# ATPB – ATP synthase subunit beta, mitochondrial, Oryza sativa [Q01859]

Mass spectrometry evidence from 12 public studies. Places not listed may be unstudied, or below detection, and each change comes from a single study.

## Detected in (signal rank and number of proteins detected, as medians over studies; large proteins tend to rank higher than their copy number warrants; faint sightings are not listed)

- anther  #2 of 1700 (1 study)
- seedling  #5 of 4200 (1 study)
- shoot (Oryza sativa with Rhizoctonia solani)  #12 of 4300 (1 study)
- shoot  #14 of 4300 (1 study)
- leaf (Oryza sativa with Schizotetranychus oryzae)  #6 of 510 (1 study)
- leaf  #23 of 4500 (6 studies, 6 to 460)
- seed  #85 of 6000 (1 study)
- leaf (Oryza sativa with Magnaporthe oryzae)  #300 of 2300 (1 study)

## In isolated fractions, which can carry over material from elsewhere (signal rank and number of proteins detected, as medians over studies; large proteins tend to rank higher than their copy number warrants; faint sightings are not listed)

- chloroplasts, membranes  #25 of 440 (1 study)
- leaf, plasma membrane  #64 of 2000 (1 study)
- mature grain, starch granules  #54 of 1200 (1 study)
- shoot, extracellular vesicles (Oryza sativa with Rhizoctonia solani)  #95 of 3300 (1 study)
- shoot, extracellular vesicles  #130 of 3900 (1 study)
- etiolated seedling, plasma membrane  #420 of 1500 (1 study)

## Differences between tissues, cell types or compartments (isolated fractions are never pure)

- Oryza sativa | seed vs leaf | 2.1× lower (n=3)